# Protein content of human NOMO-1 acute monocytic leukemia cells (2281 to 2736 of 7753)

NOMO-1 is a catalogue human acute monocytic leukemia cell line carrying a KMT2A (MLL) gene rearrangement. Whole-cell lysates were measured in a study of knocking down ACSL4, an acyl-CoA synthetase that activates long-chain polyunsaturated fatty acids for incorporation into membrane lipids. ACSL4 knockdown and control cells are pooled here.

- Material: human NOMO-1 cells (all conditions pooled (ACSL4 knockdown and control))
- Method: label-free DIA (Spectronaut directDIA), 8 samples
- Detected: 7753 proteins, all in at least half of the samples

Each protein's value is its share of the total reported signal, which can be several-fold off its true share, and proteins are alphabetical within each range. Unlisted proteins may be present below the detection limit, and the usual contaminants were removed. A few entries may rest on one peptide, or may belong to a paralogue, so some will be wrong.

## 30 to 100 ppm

| gene | accession |
| --- | --- |
| AACS | Q86V21 |
| AAK1 | Q2M2I8 |
| AAMP | Q13685 |
| AARSD1 | Q9BTE6 |
| ABR | Q12979 |
| ABRAXAS2 | Q15018 |
| ACAP2 | Q15057 |
| ACOX1 | Q15067 |
| ACY1 | Q03154 |
| ACYP1 | P07311 |
| ADD2 | P35612 |
| ADISSP | Q9GZN8 |
| AFG2B | Q9BVQ7 |
| AGFG1 | P52594 |
| AGL | P35573 |
| AGO1 | Q9UL18 |
| AGPAT2 | O15120 |
| AHCTF1 | Q8WYP5 |
| AK1 | P00568 |
| ALDH3A2 | P51648 |
| ALG3 | Q92685 |
| AMPD2 | Q01433 |
| ANAPC4 | Q9UJX5 |
| ANKFY1 | Q9P2R3 |
| ANKRD13A | Q8IZ07 |
| ANKRD17 | O75179 |
| AP1G2 | O75843 |
| AP2A2 | O94973 |
| APIP | Q96GX9 |
| ARF5 | P84085 |
| ARL3 | P36405 |
| ARMC6 | Q6NXE6 |
| ARSB | P15848 |
| ASCC2 | Q9H1I8 |
| ASCC3 | Q8N3C0 |
| ASH2L | Q9UBL3 |
| ATAD2 | Q6PL18 |
| ATP6AP1 | Q15904 |
| ATP6V0A1 | Q93050 |
| ATP6V1C1 | P21283 |
| ATP6V1G1 | O75348 |
| ATRIP | Q8WXE1 |
| ATXN7L3B | Q96GX2 |
| AURKB | Q96GD4 |
| AZU1 | P20160 |
| BABAM2 | Q9NXR7 |
| BAG6 | P46379 |
| BAZ1A | Q9NRL2 |
| BNIP1 | Q12981 |
| BOLA2 | Q9H3K6 |
| BPNT2 | Q9NX62 |
| BRCC3 | P46736 |
| BRIX1 | Q8TDN6 |
| BUD23 | O43709 |
| C8orf82 | Q6P1X6 |
| CA8 | P35219 |
| CAMK2D | Q13557 |
| CARD11 | Q9BXL7 |
| CARM1 | Q86X55 |
| CBX1 | P83916 |
| CCDC134 | Q9H6E4 |
| CCDC22 | O60826 |
| CCDC47 | Q96A33 |
| CCDC83 | Q8IWF9 |
| CCDC86 | Q9H6F5 |
| CCDC93 | Q567U6 |
| CD2AP | Q9Y5K6 |
| CD2BP2 | O95400 |
| CD36 | P16671 |
| CD63 | P08962 |
| CD70 | P32970 |
| CD81 | P60033 |
| CDC20 | Q12834 |
| CDC23 | Q9UJX2 |
| CDCA5 | Q96FF9 |
| CDKN2AIP | Q9NXV6 |
| CEBPA | P49715 |
| CEBPZ | Q03701 |
| CFD | P00746 |
| CHAF1B | Q13112 |
| CHAMP1 | Q96JM3 |
| CHCHD7 | Q9BUK0 |
| CHEK1 | O14757 |
| CHMP1A | Q9HD42 |
| CHMP1B | Q7LBR1 |
| CHMP4A | Q9BY43 |
| CHRAC1 | Q9NRG0 |
| CHTF18 | Q8WVB6 |
| CLASP1 | Q7Z460 |
| CLC | Q05315 |
| CLPP | Q16740 |
| CLPTM1 | O96005 |
| CNOT2 | Q9NZN8 |
| CNOT3 | O75175 |
| CNOT9 | Q92600 |
| COG2 | Q14746 |
| COPS8 | Q99627 |
| CPVL | Q9H3G5 |
| CRIP1 | P50238 |
| CSTF1 | Q05048 |
| CSTF2T | Q9H0L4 |
| CUL5 | Q93034 |
| CUSTOS | Q96C57 |
| CWC15 | Q9P013 |
| CWC22 | Q9HCG8 |
| CYB5R4 | Q7L1T6 |
| DCAF7 | P61962 |
| DCTD | P32321 |
| DCTN4 | Q9UJW0 |
| DDT | P30046 |
| DDX20 | Q9UHI6 |
| DDX24 | Q9GZR7 |
| DDX41 | Q9UJV9 |
| DDX49 | Q9Y6V7 |
| DERPC | P0CG12 |
| DGAT1 | O75907 |
| DGKA | P23743 |
| DGKZ | Q13574 |
| DHRS1 | Q96LJ7 |
| DHX38 | Q92620 |
| DNAJB12 | Q9NXW2 |
| DNAJC10 | Q8IXB1 |
| DNAJC13 | O75165 |
| DNAJC21 | Q5F1R6 |
| DPF2 | Q92785 |
| DUSP23 | Q9BVJ7 |
| DYNLL1 | P63167 |
| ECSIT | Q9BQ95 |
| EDEM3 | Q9BZQ6 |
| EEF1AKMT4 | P0DPD7 |
| EI24 | O14681 |
| ELMO2 | Q96JJ3 |
| EMC4 | Q5J8M3 |
| EMC6 | Q9BV81 |
| EML4 | Q9HC35 |
| ENY2 | Q9NPA8 |
| EP300 | Q09472 |
| EPHB4 | P54760 |
| ERG28 | Q9UKR5 |
| ERGIC1 | Q969X5 |
| ERH | P84090 |
| EVL | Q9UI08 |
| EXOC3 | O60645 |
| EXOC4 | Q96A65 |
| FADS2 | O95864 |
| FAHD2A | Q96GK7 |
| FAM98B | Q52LJ0 |
| FMNL1 | O95466 |
| FMNL2 | Q96PY5 |
| FOXRED1 | Q96CU9 |
| GAA | P10253 |
| GALT | P07902 |
| GBA1 | P04062 |
| GCDH | Q92947 |
| GEMIN4 | P57678 |
| GIT2 | Q14161 |
| GK | P32189 |
| GLIPR2 | Q9H4G4 |
| GM2A | P17900 |
| GNAI1 | P63096 |
| GNPDA1 | P46926 |
| GOLT1B | Q9Y3E0 |
| GOPC | Q9HD26 |
| GTF3C1 | Q12789 |
| GTPBP1 | O00178 |
| GTPBP4 | Q9BZE4 |
| GUSB | P08236 |
| H1-10 | Q92522 |
| HBS1L | Q9Y450 |
| HCCS | P53701 |
| HDHD2 | Q9H0R4 |
| HEATR3 | Q7Z4Q2 |
| HECTD1 | Q9ULT8 |
| HIF1AN | Q9NWT6 |
| HIRIP3 | Q9BW71 |
| HLTF | Q14527 |
| HMG20A | Q9NP66 |
| HMMR | O75330 |
| HPCAL1 | P37235 |
| HSDL2 | Q6YN16 |
| HSPA1L | P34931 |
| ICAM3 | P32942 |
| IER3IP1 | Q9Y5U9 |
| ILK | Q13418 |
| INPPL1 | O15357 |
| INTS11 | Q5TA45 |
| IPO8 | O15397 |
| ITGAX | P20702 |
| ITGB1 | P05556 |
| ITPK1 | Q13572 |
| KDM3B | Q7LBC6 |
| KEAP1 | Q14145 |
| KPNA6 | O60684 |
| KRAS | P01116 |
| KRT19 | P08727 |
| LAMTOR4 | Q0VGL1 |
| LANCL2 | Q9NS86 |
| LARP4 | Q71RC2 |
| LARP4B | Q92615 |
| LAT2 | Q9GZY6 |
| LEMD3 | Q9Y2U8 |
| LGALS9 | O00182 |
| LNPK | Q9C0E8 |
| LPCAT2 | Q7L5N7 |
| LRRC8C | Q8TDW0 |
| LSM3 | P62310 |
| LSP1 | P33241 |
| MAEA | Q7L5Y9 |
| MAGED2 | Q9UNF1 |
| MAP7D1 | Q3KQU3 |
| MAPRE2 | Q15555 |
| MBD2 | Q9UBB5 |
| MEAF6 | Q9HAF1 |
| MED1 | Q15648 |
| METAP2 | P50579 |
| METTL16 | Q86W50 |
| MFSD1 | Q9H3U5 |
| MIPEP | Q99797 |
| MIX23 | Q4VC31 |
| MLKL | Q8NB16 |
| MRGBP | Q9NV56 |
| MRPL27 | Q9P0M9 |
| MRPL46 | Q9H2W6 |
| MRPL47 | Q9HD33 |
| MRPL48 | Q96GC5 |
| MRPL53 | Q96EL3 |
| MRPS10 | P82664 |
| MRPS15 | P82914 |
| MRPS18B | Q9Y676 |
| MRPS30 | Q9NP92 |
| MRPS6 | P82932 |
| MRTFB | Q9ULH7 |
| MSRA | Q9UJ68 |
| MT-ATP8 | P03928 |
| MT1H | P80294 |
| MTG1 | Q9BT17 |
| MTIF2 | P46199 |
| MYO18A | Q92614 |
| MYO6 | Q9UM54 |
| MYOF | Q9NZM1 |
| NACC1 | Q96RE7 |
| NADSYN1 | Q6IA69 |
| NAPG | Q99747 |
| NARS2 | Q96I59 |
| NCBP3 | Q53F19 |
| NCDN | Q9UBB6 |
| NCEH1 | Q6PIU2 |
| NCOA5 | Q9HCD5 |
| NDC1 | Q9BTX1 |
| NDRG1 | Q92597 |
| NDUFAF2 | Q8N183 |
| NDUFC2 | O95298 |
| NEU1 | Q99519 |
| NFKB1 | P19838 |
| NIF3L1 | Q9GZT8 |
| NIP7 | Q9Y221 |
| NLE1 | Q9NVX2 |
| NMI | Q13287 |
| NOC3L | Q8WTT2 |
| NOSIP | Q9Y314 |
| NPLOC4 | Q8TAT6 |
| NSUN4 | Q96CB9 |
| NT5DC1 | Q5TFE4 |
| NUDT16L1 | Q9BRJ7 |
| NUP188 | Q5SRE5 |
| NUP35 | Q8NFH5 |
| NVL | O15381 |
| OBSCN | Q5VST9 |
| ORMDL2 | Q53FV1 |
| OTULIN | Q96BN8 |
| OXCT1 | P55809 |
| PAAF1 | Q9BRP4 |
| PAF1 | Q8N7H5 |
| PAK1IP1 | Q9NWT1 |
| PALM2AKAP2 | Q9Y2D5 |
| PBDC1 | Q9BVG4 |
| PCCB | P05166 |
| PCID2 | Q5JVF3 |
| PCYT2 | Q99447 |
| PDE6D | O43924 |
| PDIA5 | Q14554 |
| PDPR | Q8NCN5 |
| PECAM1 | P16284 |
| PELO | Q9BRX2 |
| PEX11B | O96011 |
| PHKB | Q93100 |
| PIAS4 | Q8N2W9 |
| PIK3CG | P48736 |
| PIN4 | Q9Y237 |
| PITPNA | Q00169 |
| PITPNM2 | Q9BZ72 |
| PLEKHF2 | Q9H8W4 |
| PNKP | Q96T60 |
| PNPO | Q9NVS9 |
| POLR1B | Q9H9Y6 |
| POLR1F | Q3B726 |
| POLR2C | P19387 |
| POLR2H | P52434 |
| POLR2L | P62875 |
| POLR3B | Q9NW08 |
| POM121C | A8CG34 |
| PPM1B | O75688 |
| PPP1R27 | Q86WC6 |
| PPP4R1 | Q8TF05 |
| PPP4R3A | Q6IN85 |
| PPP4R3B | Q5MIZ7 |
| PREPL | Q4J6C6 |
| PRKAG1 | P54619 |
| PRKCB | P05771 |
| PRKRA | O75569 |
| PRMT3 | O60678 |
| PRP4K | Q13523 |
| PSMB5 | P28074 |
| PSME3IP1 | Q9GZU8 |
| PSME4 | Q14997 |
| PTBP3 | O95758 |
| PTGES2 | Q9H7Z7 |
| PTGR3 | Q8N4Q0 |
| PTPN12 | Q05209 |
| PTPN23 | Q9H3S7 |
| PUM1 | Q14671 |
| PXK | Q7Z7A4 |
| QKI | Q96PU8 |
| QTRT1 | Q9BXR0 |
| QTRT2 | Q9H974 |
| RAB11FIP1 | Q6WKZ4 |
| RAB22A | Q9UL26 |
| RAB33A | Q14088 |
| RAB4A | P20338 |
| RAB9A | P51151 |
| RAD23A | P54725 |
| RANBP3 | Q9H6Z4 |
| RBBP8 | Q99708 |
| RBM10 | P98175 |
| RCN1 | Q15293 |
| RCOR1 | Q9UKL0 |
| RNGTT | O60942 |
| RPE | Q96AT9 |
| RPP14 | O95059 |
| RPS15 | P62841 |
| RPS6KA1 | Q15418 |
| RRBP1 | Q9P2E9 |
| RRP1 | P56182 |
| RRP8 | O43159 |
| RRP9 | O43818 |
| RUNX1 | Q01196 |
| SAP30BP | Q9UHR5 |
| SCD | O00767 |
| SCFD1 | Q8WVM8 |
| SDAD1 | Q9NVU7 |
| SDF2L1 | Q9HCN8 |
| SDHB | P21912 |
| SEPTIN8 | Q92599 |
| SETD3 | Q86TU7 |
| SF3A2 | Q15428 |
| SIPA1 | Q96FS4 |
| SIRPB1 | O00241 |
| SIRT5 | Q9NXA8 |
| SKIC8 | Q9GZS3 |
| SLC12A4 | Q9UP95 |
| SLC25A10 | Q9UBX3 |
| SLC30A1 | Q9Y6M5 |
| SLC30A7 | Q8NEW0 |
| SLC4A1AP | Q9BWU0 |
| SLC7A1 | P30825 |
| SLK | Q9H2G2 |
| SMAD2 | Q15796 |
| SMARCC2 | Q8TAQ2 |
| SMARCD2 | Q92925 |
| SMARCE1 | Q969G3 |
| SNAP29 | O95721 |
| SNF8 | Q96H20 |
| SNRPC | P09234 |
| SNTB1 | Q13884 |
| SNX5 | Q9Y5X3 |
| SPI1 | P17947 |
| SPRYD4 | Q8WW59 |
| SRBD1 | Q8N5C6 |
| SREK1 | Q8WXA9 |
| SRI | P30626 |
| SRPK1 | Q96SB4 |
| STAT3 | P40763 |
| STAT5A | P42229 |
| STAU2 | Q9NUL3 |
| STK25 | O00506 |
| STK3 | Q13188 |
| STOM | P27105 |
| STRIP1 | Q5VSL9 |
| SUPV3L1 | Q8IYB8 |
| SWAP70 | Q9UH65 |
| SYNE3 | Q6ZMZ3 |
| TACC1 | O75410 |
| TAMM41 | Q96BW9 |
| TAP1 | Q03518 |
| TBC1D1 | Q86TI0 |
| TBC1D13 | Q9NVG8 |
| TBCC | Q15814 |
| TBL1X | O60907 |
| TBXAS1 | P24557 |
| TDRD7 | Q8NHU6 |
| TELO2 | Q9Y4R8 |
| TERF2 | Q15554 |
| THYN1 | Q9P016 |
| TIMM13 | Q9Y5L4 |
| TIMM21 | Q9BVV7 |
| TKFC | Q3LXA3 |
| TMA16 | Q96EY4 |
| TMEM214 | Q6NUQ4 |
| TMEM30A | Q9NV96 |
| TMEM38B | Q9NVV0 |
| TMEM70 | Q9BUB7 |
| TMX2 | Q9Y320 |
| TNFAIP2 | Q03169 |
| TOE1 | Q96GM8 |
| TOMM40 | O96008 |
| TPMT | P51580 |
| TRA2A | Q13595 |
| TRAM1 | Q15629 |
| TRAPPC2L | Q9UL33 |
| TRIM56 | Q9BRZ2 |
| TRIP12 | Q14669 |
| TRIR | Q9BQ61 |
| TSG101 | Q99816 |
| TSPOAP1 | O95153 |
| TST | Q16762 |
| TTC1 | Q99614 |
| TTC4 | O95801 |
| TUBGCP2 | Q9BSJ2 |
| TXNDC12 | O95881 |
| TYK2 | P29597 |
| UBE2O | Q9C0C9 |
| UBE2R2 | Q712K3 |
| UBE4A | Q14139 |
| UBR4 | Q5T4S7 |
| UQCRB | P14927 |
| USP47 | Q96K76 |
| UTP14A | Q9BVJ6 |
| UTP4 | Q969X6 |
| VKORC1L1 | Q8N0U8 |
| VPS13C | Q709C8 |
| VPS45 | Q9NRW7 |
| VPS4A | Q9UN37 |
| VWA8 | A3KMH1 |
| WDR26 | Q9H7D7 |
| WDR36 | Q8NI36 |
| XPNPEP3 | Q9NQH7 |
| YME1L1 | Q96TA2 |
| ZC3H6 | P61129 |
| ZCCHC8 | Q6NZY4 |
| ZFP91 | Q96JP5 |
| ZNF512 | Q96ME7 |
| ZNF598 | Q86UK7 |
| ZNF638 | Q14966 |
| ZPR1 | O75312 |
| ZRANB2 | O95218 |
| ZWILCH | Q9H900 |